**At4g14100 Uncharacterized protein At4g14100 in Arabidopsis thaliana**

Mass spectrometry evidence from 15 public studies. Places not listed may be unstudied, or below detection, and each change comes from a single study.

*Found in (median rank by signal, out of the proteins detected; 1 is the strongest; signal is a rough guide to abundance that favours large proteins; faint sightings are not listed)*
seed; no. 1400 of 7800 (1 study)
leaf; no. 1500 of 3100 (2 studies)
shoot; no. 2400 of 6000 (3 studies, 1300 to 2800)
root; no. 3000 of 7300 (2 studies, 2500 to 3400)
seedling; no. 2700 of 5700 (6 studies, 1600 to 4300)
whole plant; no. 3800 of 6500 (3 studies, 2000 to 5000)

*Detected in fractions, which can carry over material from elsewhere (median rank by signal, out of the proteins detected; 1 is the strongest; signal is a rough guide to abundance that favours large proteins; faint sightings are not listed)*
seed, monosomes; no. 1800 of 6300 (1 study)

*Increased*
seeds of Arabidopsis thaliana accession Cvi-0 vs seeds of Arabidopsis thaliana accession Col-0 | Cvi-0 vs Col-0, imbibed seeds, monosomal fraction | 5.9-fold (n=3)
Arabidopsis thaliana plants | carbon starvation vs control with carbon, in atg5 knockout | 2.1-fold (n=4)
Arabidopsis thaliana plants | carbon starvation vs control with carbon, in atg7 knockout | 1.8-fold (n=4)